Title: Sulf2 (Extracellular sulfatase) in Rattus norvegicus [Q3L472]

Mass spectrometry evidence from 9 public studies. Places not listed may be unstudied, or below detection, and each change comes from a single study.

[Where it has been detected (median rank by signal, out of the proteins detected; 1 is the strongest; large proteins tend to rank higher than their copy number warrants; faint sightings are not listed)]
- bone marrow mesenchymal stromal cells  rank 1700 of 7300 (1 study)
- cardiomyocytes  rank 2800 of 4700 (2 studies, 2100 to 3600)
- primitive heart tube  rank 3800 of 7100 (1 study)
- hippocampus  rank 4400 of 8500 (2 studies, 3800 to 5000)
- cultured neuronal cells  rank 4300 of 6300 (1 study)

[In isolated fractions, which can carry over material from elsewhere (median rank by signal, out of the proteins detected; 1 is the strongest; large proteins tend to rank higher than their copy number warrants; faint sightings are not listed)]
- L6 myoblasts, membranes  rank 1800 of 6200 (1 study)

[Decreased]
- membrane-enriched fraction of rat L6 myoblast cell line differentiated into myotubes; 3 days of differentiation vs undifferentiated myoblasts: 1.8× (n=3)
- membrane-enriched fraction of rat L6 myoblast cell line differentiated into myotubes; 7-day myotubes vs undifferentiated myoblasts: 2.2× (n=3)

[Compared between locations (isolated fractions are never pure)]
- femoral bone tissue of rats; defect callus with scaffold vs contralateral bone, non-diabetic rats, 21 days: 2.2× lower (n=4)
- femoral bone tissue of rats; defect callus with scaffold vs contralateral bone, diabetic rats, 21 days: 1.5× lower (n=4)